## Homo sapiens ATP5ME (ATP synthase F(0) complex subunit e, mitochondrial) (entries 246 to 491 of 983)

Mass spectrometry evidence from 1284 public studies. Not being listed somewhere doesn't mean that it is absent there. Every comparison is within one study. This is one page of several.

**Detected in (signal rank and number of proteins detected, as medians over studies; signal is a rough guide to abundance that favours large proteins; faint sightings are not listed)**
- SK-MEL-147 cells	no. 1100 of 8000 (1 study)
- U251 cells	no. 930 of 5400 (3 studies, 630 to 2100)
- HEK293 cells	no. 980 of 5900 (48 studies, middle half 580 to 1500)
- gingival crevicular fluid (Homo sapiens with microbial community)	no. 630 of 2500 (1 study)
- nasal mucosa	no. 800 of 4000 (1 study)
- breast tumor	no. 770 of 3700 (8 studies, middle half 430 to 1200)
- LNCaP cells	no. 1000 of 6100 (6 studies, 470 to 2100)
- epidermal keratinocytes	no. 700 of 2900 (3 studies, 580 to 1200)
- LX-2 cells	no. 1100 of 7300 (2 studies, 950 to 1300)
- ileum	no. 780 of 3500 (1 study)
- MOLM-13 cells	no. 1200 of 7600 (2 studies, 510 to 1800)
- A549 cells (Homo sapiens with Influenza A virus)	no. 1100 of 7100 (4 studies, 760 to 2900)
- ES-2 cells	no. 930 of 4800 (1 study)
- HL-60 cells	no. 1000 of 5500 (4 studies, 650 to 3400)
- DU145 cells	no. 1100 of 6200 (2 studies, 970 to 1100)
- RD cells	no. 1200 of 7700 (2 studies, 760 to 1600)
- kidney organoids	no. 840 of 3800 (2 studies, 300 to 1400)
- DKFZ-BT66 cells	no. 1000 of 5700 (1 study)
- U-87 MG cells	no. 970 of 5200 (4 studies, 660 to 1800)
- premotor cortex	no. 820 of 3700 (1 study)
- K562 cells	no. 1100 of 6100 (19 studies, middle half 690 to 2100)
- umbilical vein endothelial cells	no. 1000 of 5400 (5 studies, 360 to 1900)
- NCI-H2030 cells	no. 1000 of 5600 (2 studies, 800 to 1300)
- Jurkat cells	no. 1100 of 6300 (16 studies, middle half 780 to 1500)
- OCI-AML3 cells	no. 910 of 4300 (3 studies, 660 to 1800)
- cultured adipocytes	no. 1100 of 6000 (1 study)
- EA.hy926 cells	no. 1200 of 7900 (2 studies, 760 to 1700)
- embryonic stem cells	no. 1200 of 6900 (5 studies, 290 to 4000)
- macrophages	no. 840 of 3600 (2 studies, 660 to 1000)
- NB1 cells	no. 1300 of 8300 (2 studies, 870 to 1700)
- parietal cortex	no. 850 of 3700 (1 study)
- 143B cells	no. 940 of 4500 (1 study)
- Hs 578T cells	no. 1100 of 5800 (1 study)
- Kasumi-1 cells	no. 1000 of 5200 (2 studies, 440 to 1600)
- ChiPS4 cells	no. 860 of 3900 (1 study)
- enteroids	no. 1100 of 6300 (1 study)
- Ramos cells	no. 940 of 4500 (5 studies, 470 to 1500)
- cerebellum	no. 860 of 3700 (5 studies, 500 to 1500)
- MelJuSo cells	no. 1000 of 5000 (2 studies, 580 to 1400)
- NCI-H1975 cells	no. 1300 of 7900 (1 study)
- AMO-1 cells	no. 890 of 3900 (2 studies, 740 to 1000)
- liver metastasis	no. 1200 of 7000 (1 study)
- lung airway cells	no. 550 of 1500 (1 study)
- peripheral blood AML blasts	no. 1100 of 5500 (1 study)
- iPSC-derived midbrain progenitor cells	no. 1200 of 6700 (1 study)
- HAP1 cells	no. 1200 of 7000 (12 studies, middle half 720 to 2000)
- peripheral blood leukocytes	no. 920 of 4100 (1 study)
- urinary bladder	no. 980 of 4600 (1 study)
- head and neck squamous cell carcinoma tumor	no. 1400 of 9200 (1 study)
- AGS cells	no. 1100 of 5300 (3 studies, 880 to 1200)
- RPE1 cells	no. 980 of 4600 (3 studies, 680 to 2100)
- articular chondrocytes	no. 1200 of 7200 (1 study)
- B-ALL cells	no. 620 of 1800 (1 study)
- TT cells	no. 1300 of 8100 (1 study)
- HaCaT cells	no. 920 of 3900 (7 studies, 89 to 2500)
- saliva	no. 510 of 1200 (1 study)
- RH36 cells	no. 960 of 4300 (1 study)
- cortical neurons	no. 680 of 2200 (1 study)
- myotubes	no. 750 of 2500 (3 studies, 330 to 1000)
- THP-1 macrophages	no. 1000 of 4800 (9 studies, middle half 440 to 1500)
- placental villi (Homo sapiens with Zika virus)	no. 850 of 3200 (1 study)
- ileal surface epithelium	no. 490 of 1100 (1 study)
- SW480 cells	no. 1300 of 7400 (6 studies, 380 to 3900)
- KYSE-270 cells	no. 1400 of 8300 (1 study)
- SF188 cells	no. 790 of 2800 (1 study)
- dentate gyrus	no. 1100 of 4900 (1 study)
- frontal cortex	no. 920 of 3700 (5 studies, 210 to 1400)
- inner foreskin	no. 370 of 580 (1 study)
- skin fibroblasts	no. 1000 of 4400 (7 studies, 590 to 1800)
- HUVEC	no. 1200 of 6500 (5 studies, 310 to 2700)
- DKFZ-BT40 cells	no. 1200 of 5600 (1 study)
- intracellular in epithelial cells (Pseudomonas aeruginosa with Homo sapiens)	no. 1000 of 4200 (1 study)
- blood platelets	no. 780 of 2600 (4 studies, 460 to 2500)
- MDA-MB-435 cells	no. 700 of 2000 (1 study)
- bone marrow leukemic blasts	no. 730 of 2200 (1 study)
- colon submucosa/wall	no. 860 of 3000 (1 study)
- placental villi	no. 890 of 3200 (1 study)
- BLM cells	no. 1400 of 7700 (1 study)
- muscle-tendon tissue	no. 860 of 3000 (1 study)
- pancreas	no. 940 of 3600 (6 studies, 300 to 2100)
- colorectal tumor	no. 1000 of 4000 (5 studies, 490 to 1800)
- bone marrow mesenchymal stromal cells	no. 1100 of 4800 (2 studies, 500 to 1700)
- HGEK-16 gingival keratinocytes (Homo sapiens with Aggregatibacter aphrophilus)	no. 910 of 3300 (1 study)
- trigeminal ganglion	no. 760 of 2300 (1 study)
- THP-1 cells (Homo sapiens with Semliki Forest virus)	no. 1100 of 4900 (1 study)
- tumor pericytes	no. 1200 of 5600 (1 study)
- bone marrow plasma cells	no. 1100 of 4900 (2 studies, 490 to 1800)
- HEK293A cells	no. 1100 of 4400 (1 study)
- retinal pigment epithelium	no. 1400 of 7100 (1 study)
- stem cell-derived cardiomyocyte aggregates	no. 1000 of 4000 (1 study)
- glioblastoma cells	no. 940 of 3400 (6 studies, 770 to 2700)
- lung	no. 890 of 3100 (9 studies, middle half 610 to 1300)
- HMEC-1 cells	no. 930 of 3300 (1 study)
- H4 neuroglioma cells	no. 950 of 3500 (1 study)
- gingiva	no. 610 of 1400 (1 study)
- T24 cells	no. 1200 of 5700 (3 studies, 1200 to 3200)
- pancreatic duct-like organoids	no. 1100 of 4200 (1 study)
- CD8+ T cells	no. 860 of 2800 (2 studies, 750 to 960)
- patient-derived tumoroids	no. 1300 of 6600 (1 study)
- EBC-1 cells	no. 1200 of 5000 (2 studies, 780 to 1500)
- chorionic villus	no. 430 of 680 (1 study)
- skull	no. 1100 of 4200 (2 studies, 800 to 1300)
- outer foreskin	no. 400 of 600 (1 study)
- HBEC3-KT cells	no. 1100 of 4600 (1 study)
- brain microvascular endothelial cells	no. 1200 of 5300 (3 studies, 850 to 1400)
- glioma stem cells	no. 1400 of 7000 (3 studies, 1000 to 2400)
- nasal epithelium ALI culture (Homo sapiens with Severe acute respiratory syndrome coronavirus 2)	no. 1100 of 4300 (1 study)
- ME-1 cells	no. 1300 of 5800 (1 study)
- colon organoids	no. 1200 of 5400 (2 studies, 830 to 1600)
- pancreatic tumor epithelium	no. 940 of 3200 (1 study)
- occipital artery	no. 1100 of 4200 (1 study)
- peripheral blood leukemia cells	no. 1300 of 5600 (3 studies, 1200 to 1400)
- craniopharyngioma	no. 1000 of 3600 (1 study)
- SK-HEP-1 cells	no. 1000 of 3600 (1 study)
- SK-MEL-28 cells	no. 1400 of 7000 (2 studies, 850 to 2000)
- HGEK-16 gingival keratinocytes (Homo sapiens with Aggregatibacter actinomycetemcomitans)	no. 970 of 3300 (1 study)
- subcutaneous adipose tissue	no. 1200 of 4800 (2 studies, 920 to 1400)
- THP-1 cells	no. 1200 of 5000 (16 studies, middle half 540 to 1600)
- A375R cells	no. 1300 of 5600 (1 study)
- THP-1 cells (Homo sapiens with Mycobacterium marinum)	no. 950 of 3100 (1 study)
- pericytes	no. 1400 of 6500 (1 study)
- monocyte-derived dendritic cells	no. 800 of 2100 (1 study)
- intermediate monocytes	no. 1100 of 4100 (1 study)
- SD-1 cells	no. 1300 of 5700 (1 study)
- ascending colon	no. 820 of 2300 (1 study)
- nasal epithelium ALI culture	no. 1100 of 4300 (1 study)
- bone marrow mesenchymal stem cells	no. 1100 of 4000 (1 study)
- PC-3 cells	no. 1400 of 6900 (7 studies, 450 to 2000)
- lung tumor	no. 1200 of 4700 (5 studies, 820 to 2700)
- Caki-1 cells	no. 820 of 2200 (1 study)
- frontal lobe	no. 960 of 3000 (1 study)
- pancreatic cancer cell lines	no. 1100 of 3500 (1 study)
- small airway	no. 910 of 2600 (1 study)
- SK-N-BE(2) cells	no. 1400 of 6600 (2 studies, 460 to 2400)
- ovarian tumor	no. 1500 of 7300 (3 studies, 370 to 1900)
- T cells	no. 1100 of 3700 (5 studies, 310 to 2800)
- kidney tubulointerstitium	no. 1500 of 6800 (1 study)
- HFF-1 cells	no. 1300 of 5400 (3 studies, 1200 to 2000)
- gastric cancer cell lines	no. 1600 of 7500 (1 study)
- neutrophils	no. 990 of 3100 (4 studies, 540 to 2100)
- ERα-CALUX cells	no. 1200 of 4700 (1 study)
- BeWo b30 cells	no. 1100 of 4000 (1 study)
- HSMM-C3 cells	no. 1200 of 4100 (1 study)
- coronary artery	no. 540 of 880 (1 study)
- differentiated SH-SY5Y cells	no. 660 of 1300 (1 study)
- OV81.2 cells	no. 1500 of 7200 (1 study)
- H1688 cells	no. 850 of 2200 (1 study)
- HEK293T cells	no. 1300 of 5300 (38 studies, middle half 900 to 2000)
- blastocyst	no. 1400 of 5800 (1 study)
- Burkitt lymphoma tumor	no. 1300 of 4900 (1 study)
- DLD-1 cells	no. 1300 of 4600 (7 studies, 590 to 2300)
- dermal fibroblasts	no. 1400 of 5700 (9 studies, middle half 1200 to 1500)
- synovial fibroblasts	no. 1200 of 4100 (2 studies, 1000 to 1400)
- valve interstitial cells	no. 1600 of 7600 (1 study)
- monocyte-derived macrophages	no. 1200 of 4300 (9 studies, middle half 600 to 1400)
- SeAx cells	no. 1100 of 3500 (1 study)
- SIG-M5 cells	no. 1400 of 5800 (1 study)
- colon mucosa	no. 1200 of 3700 (4 studies, 1100 to 1400)
- skin	no. 1000 of 2900 (9 studies, middle half 810 to 1400)
- amnion	no. 870 of 2100 (1 study)
- EGI-1 cells	no. 1500 of 5800 (1 study)
- olfactory bulb	no. 1100 of 3300 (1 study)
- SEM cells	no. 1700 of 8100 (1 study)
- HFE145 cells	no. 940 of 2400 (1 study)
- DAOY cells	no. 1500 of 5900 (2 studies, 1100 to 1900)
- MM.1S cells	no. 1400 of 5600 (8 studies, middle half 1200 to 1800)
- kidney tubules	no. 1400 of 5000 (1 study)
- oral squamous cell carcinoma	no. 1300 of 4600 (1 study)
- GAMG cells	no. 1600 of 7000 (2 studies, 1300 to 1900)
- A375 cells	no. 1500 of 5900 (14 studies, middle half 1000 to 1900)
- bladder cancer cell lines	no. 1400 of 4900 (1 study)
- HGEK-16 gingival keratinocytes	no. 1100 of 3100 (1 study)
- adipocytes	no. 1200 of 3700 (2 studies, 830 to 1600)
- HCT116 cells	no. 1400 of 5400 (31 studies, middle half 690 to 2300)
- tonsil	no. 1200 of 3600 (2 studies, 760 to 1600)
- SNU-387 cells	no. 1600 of 6300 (2 studies, 420 to 2700)
- Caco-2 cells	no. 1400 of 5200 (5 studies, 440 to 3900)
- HEL92.1.7 cells	no. 1500 of 5800 (1 study)
- MEL202 R625G-DEG cells	no. 1700 of 7900 (1 study)
- Hs 766T cells	no. 1000 of 2700 (1 study)
- C1R cells	no. 930 of 2200 (1 study)
- MIA PaCa-2 cells	no. 1500 of 5600 (10 studies, middle half 900 to 2100)
- Flp-In 293 cells	no. 1700 of 7700 (1 study)
- ML-2 cells	no. 1500 of 5800 (1 study)
- pancreatic tumor	no. 1700 of 7600 (3 studies, 1100 to 2100)
- luminal progenitor cells	no. 1500 of 5800 (1 study)
- MCF7-TR cells	no. 710 of 1300 (1 study)
- blood	no. 1200 of 3400 (1 study)
- Huh7 cells (Homo sapiens with SARS coronavirus)	no. 1600 of 6500 (1 study)
- HFF-1 cells (Homo sapiens with Human betaherpesvirus 5)	no. 1400 of 5100 (1 study)
- HGEK-16 gingival keratinocytes (Homo sapiens with Aggregatibacter aphrophilus with Aggregatibacter actinomycetemcomitans)	no. 1200 of 3300 (1 study)
- epithelium overlying fibroblastic foci	no. 1000 of 2500 (1 study)
- astrocytes	no. 1400 of 4800 (2 studies, 790 to 2000)
- N/TERT-1 keratinocytes	no. 1700 of 6900 (1 study)
- AML blasts	no. 1500 of 5800 (2 studies, 1500 to 1600)
- ARPE-19 cells	no. 1600 of 6600 (2 studies, 670 to 2600)
- myoblasts	no. 1200 of 3400 (1 study)
- maternal-fetal contact region	no. 710 of 1200 (1 study)
- MM6 cells	no. 1600 of 5900 (1 study)
- organotypic epidermis	no. 1700 of 6700 (1 study)
- terminal ileum	no. 800 of 1500 (1 study)
- Ishikawa cells	no. 1700 of 6800 (1 study)
- paraganglioma	no. 1200 of 3500 (1 study)
- epidermis	no. 980 of 2200 (2 studies, 720 to 1200)
- lentoid bodies	no. 1900 of 8700 (1 study)
- dermal lymphatic endothelial cells	no. 1400 of 4600 (1 study)
- keratinocytes	no. 1300 of 4000 (5 studies, 480 to 2900)
- WM239A cells	no. 1800 of 7200 (1 study)
- 1411H cells	no. 950 of 2100 (1 study)
- coronary artery smooth muscle cells	no. 1300 of 4000 (1 study)
- MDA-MB-231 cells	no. 1500 of 4900 (23 studies, middle half 1000 to 2000)
- myospheres	no. 1000 of 2500 (1 study)
- HUVEC-CS cells	no. 1600 of 5900 (1 study)
- LS180 cells	no. 2200 of 11000 (1 study)
- Ewing sarcoma cells	no. 1800 of 7300 (1 study)
- oocytes	no. 930 of 1900 (1 study)
- CD34+ hematopoietic stem/progenitor cells	no. 1800 of 7000 (1 study)
- OMM2.3 cells	no. 1200 of 3300 (1 study)
- astrocytes (Homo sapiens with Severe acute respiratory syndrome coronavirus 2)	no. 1600 of 5600 (1 study)
- OCI-AML2 cells	no. 1500 of 5200 (2 studies, 630 to 2500)
- CD4+CCR6+ T cells	no. 1500 of 5000 (1 study)
- podocytes	no. 1100 of 2400 (1 study)
- BT12 cells	no. 1000 of 2400 (1 study)
- epiretinal membrane	no. 730 of 1200 (1 study)
- pelvis	no. 1600 of 5400 (1 study)
- semen	no. 910 of 1800 (1 study)
- NUGC cells	no. 1000 of 2200 (1 study)
- iPSC-derived endothelial cells	no. 1800 of 6700 (1 study)
- myoblasts (Homo sapiens with Zika virus)	no. 1200 of 3300 (1 study)
- A549 cells	no. 1800 of 6500 (24 studies, middle half 1000 to 2500)
- distal colon	no. 860 of 1600 (1 study)
- SK-N-SH cells	no. 1300 of 3300 (1 study)
- lung alveoli	no. 900 of 1700 (1 study)
- EOL-1 cells	no. 1700 of 5900 (1 study)
- BJ-5ta cells	no. 1700 of 6400 (1 study)
- LM3 cells	no. 1600 of 5300 (1 study)
- astrocytes (Homo sapiens with Human immunodeficiency virus 1 with Severe acute respiratory syndrome coronavirus 2)	no. 1600 of 5600 (1 study)
- brown adipocytes	no. 1200 of 3100 (1 study)
- endometrial organoids	no. 720 of 1100 (1 study)
- memory T cells	no. 1600 of 5500 (1 study)
- cancer-associated fibroblasts	no. 1800 of 6700 (2 studies, 990 to 2600)
- KM12 cells	no. 1600 of 5500 (2 studies, 320 to 3000)
- intestine	no. 1100 of 2400 (2 studies, 480 to 1700)
- U2OS cells	no. 1600 of 5200 (16 studies, middle half 1100 to 2300)
- MOLT-4 cells	no. 1700 of 5600 (2 studies, 1400 to 1900)
- stem cell-derived cerebral organoids	no. 1700 of 5600 (1 study)